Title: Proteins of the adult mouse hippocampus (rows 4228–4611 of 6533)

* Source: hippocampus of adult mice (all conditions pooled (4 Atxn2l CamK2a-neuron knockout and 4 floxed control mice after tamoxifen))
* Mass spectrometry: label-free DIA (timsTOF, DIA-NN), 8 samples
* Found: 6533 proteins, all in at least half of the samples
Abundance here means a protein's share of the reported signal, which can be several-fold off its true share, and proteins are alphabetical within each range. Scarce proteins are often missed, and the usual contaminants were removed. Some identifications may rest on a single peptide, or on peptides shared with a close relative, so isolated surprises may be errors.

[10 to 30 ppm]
gene	protein name	matched species
AACS		
AASS		
ABCB9		
ABCC4		
ABL1		
ACAP3		
ACHE		
ACOX1		
ACSL5		
ADARB1		
ADCK1		
AGPS		
ALDH3B1		
ALDH9A1		
ALG9		
ALKBH5		
ALS2		
ANKHD1		
ANKRD13D		
ANKRD17		
ANO10		
AP3M1		
AP4E1		
APBB2		
ARC		
ARHGAP33		
ARL14EP		
ARMH3		
ATG2A		
ATP1B3		
BAZ1B		
BCL2L1		
BIN2		
BRAP		
BRD3		
BRD4		
BZW2		
C20orf27		
CACHD1		
CBLN1		
CBR4		
CCDC32		
CCDC51		
CCDC85B		
CDR2L		
CELF3		
CFAP20		
CFB		
CFI		
CHAT		
CHD2		
CHD3		
CLCN2		
CMC2		
CMTR1		
CNNM2		
CNOT11		
CNOT7		
COG5		
CREB1		
CSAD		
CSTF1		
CSTF2T		
CTCF		
CTNNA3		
CUX1		
CWC15		
CWC27		
CYSTM1		
DAPK1		
DBR1		
DCAF6		
DCUN1D5		
DCX		
DDA1		
DDN		
DDX25		
DENND11		
DENND5A		
DHPS		
DHX38		
DIPK1B		
DNER		
DPF1		
DPF2		
DPP8		
DTD2		
DTNB		
DVL3		
EARS2		
EBAG9		
EBNA1BP2		
EIF4E2		
EIF6		
ELAPOR2		
ELP1		
EMB		
ENC1		
EPHX1		
ERBB4		
ERBIN		
FAF2		
FAHD1		
Fam131a	Family with sequence similarity 131, member A	Cricetulus griseus
Fam172a	F172A regulator	Pygoscelis papua
FAM20B		
FAM219A	Protein FAM219A isoform X2	Astyanax mexicanus
FAR1		
FBXL15		
FBXL20		
FBXO38		
FBXO42		
FBXO44		
FKBP1B		
FOXK1		
FRMD5		
FRMPD3		
FRMPD4		
GABRA5		
GANC		
GARNL3		
GOSR2		
GPAA1		
GPR162		
GRK3		
GSDME		
GUCY1A1		
GUF1		
HAGHL		
HDAC8		
HDDC3		
HECA		
HS2ST1		
HSD17B13		
HSPA14		
HSPBP1		
ICA1L		
IFT46		
IGBP1		
IGSF1		
IL1RAPL1		
INPP5J		
INTS13		
IPO4		
IRF2BP1		
IRS2		
ITPR3		
JPT2		
KCNC1		
KCNIP3		
KCNN3		
KCNT1		
KCNT2		
KCTD21		
KIAA0930	Uncharacterized protein KIAA0930 homolog isoform X3	Ursus maritimus
KLC4		
KYAT3		
LAMB1		
LARP4B		
LDB1		
LIMA1		
LMCD1		
LMO3		
LRFN5		
LRRC4C		
LRRTM2		
LSM14B		
LZTS1		
MAGED2		
MAOA		
MAP3K13		
MAP4K2		
MAPK8IP2		
MAPKAP1		
MATN4		
MAX		
MED20		
MED21		
MED29		
METTL3		
MGRN1		
MIB2		
MMAB		
MRPL1		
MRPL17		
MRPL49		
MRPS35		
MRPS5		
MRPS6		
MRPS7		
MRPS9		
MRTO4		
MSI1		
MTM1		
MYCBP		
MYO9A		
N4BP1		
NABP2		
NACC1		
NAV3		
NCBP3		
NCOA1		
NENF		
NEUROD2		
NFIA		
NFIX		
NIPSNAP3A		
NKAIN2		
NKAP		
NKRF		
NOL4L		
NOLC1		
NOP2		
NPR2		
NPY		
NQO1		
NRBF2		
NTNG1		
NUBPL		
NUDCD1		
NUDT15		
NUP54		
NXF1		
NXPH1		
OGFOD1		
OLFM2		
OLFM3		
OTULIN		
PARN		
PARVB		
PATL1		
PCDH17		
PCDHGC3		
PCNP		
PCYT1B		
PDLIM7		
PDRG1		
PELI1		
PEX19		
PHACTR2		
PIGG		
PKN1		
PLCD3		
PLD2		
PLEKHA6		
POLD1		
POP7		
PPIE		
PPP4C		
PPP4R2		
PRICKLE1		
PRKAB1		
PRKAG2		
PRPF38A		
PRPH		
PRUNE1		
PSD2		
PTPN6		
PUS7		
PXN		
RAB9B		
RALGPS1		
RALGPS2		
RARS2		
RB1CC1		
RBBP5		
RBM4B		
RDH13		
RFTN1		
RFX3		
RHOF		
RIN1		
RIPOR2		
RNASE4		
RNF146		
RNF150		
RPE		
RPF2		
RPSA		
RSRC1		
RTN4RL2		
SAMD14		
SARDH		
SBF2		
SCAF8		
SCPEP1		
SEC24B		
SERAC1		
SEZ6L2		
SGSM2		
SHMT1		
SIKE1		
SIN3A		
SIN3B		
SIPA1L2		
SLC4A3		
SLC4A7		
SLC6A7		
SLC9A7		
SLTM		
SMARCB1		
SMG1		
SMYD3		
SNX14		
SNX19		
SOS1		
SPCS1		
SPEG		
SPIN1		
SPTA1		
SQOR		
SRF		
STMN4		
STT3A		
STX3		
SUPT4H1		
SV2C		
SYMPK		
SYT6		
TAF5L		
TAPT1		
TBC1D1		
TBC1D4		
TBC1D8B		
TBL2		
TDRD3		
TECPR2		
TFCP2		
THRA		
THSD4		
TLNRD1		
TM9SF4		
TMCC3		
TMEM132A	Transmembrane protein 132A	Pseudonaja textilis
Tmem163	Transmembrane protein 163	Mesembrinibis cayennensis
TMEM201	Transmembrane protein 201 isoform X1	Panthera pardus
TMEM214	Transmembrane protein 214	Coturnix japonica
Tmem223	TM223 protein	Orthonyx spaldingii
TOMM40		
TOMM40L		
TOR1B		
TP53BP2		
TPRKB		
TRIP4		
TRMT6		
TRMU		
TSC2		
TSPYL4		
UBE2J2		
UBE3B		
UBQLN1		
UBR3		
UBXN2B		
ULK1		
UNC119		
UNC13B		
USE1		
USP11		
USP12		
USP13		
USP22		
USP25		
USP30		
USP8		
UTP14A		
VEGFA		
VSTM2B		
WAC		
WASHC5		
WDR12		
WDR33		
WDR41		
WIPF2		
XAB2		
XRN1		
YBX3		
YEATS4		
YTHDC1		
ZDHHC9		
ZFAND3		
ZMYM2		
ZMYND11		
ZMYND8		
ZNF148		